# Rattus norvegicus St6galnac2, alpha-N-acetylgalactosaminide alpha-2,6-sialyltransferase

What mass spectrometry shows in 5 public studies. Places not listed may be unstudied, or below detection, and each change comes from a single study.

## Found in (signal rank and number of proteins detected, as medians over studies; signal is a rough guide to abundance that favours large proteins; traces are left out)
submandibular gland  #280 of 4700 (1 study)
saliva  #200 of 360 (1 study)
testis  #910 of 4400 (2 studies, 800 to 1000)
lung  #1900 of 5100 (1 study)
urine  #1300 of 1900 (1 study)

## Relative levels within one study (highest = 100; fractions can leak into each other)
testis 100, lung 41

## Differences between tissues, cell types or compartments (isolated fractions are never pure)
lung vs kidney, in Rattus norvegicus: quantified only in lung (n=4)
testis vs kidney, in Rattus norvegicus: quantified only in testis (n=4)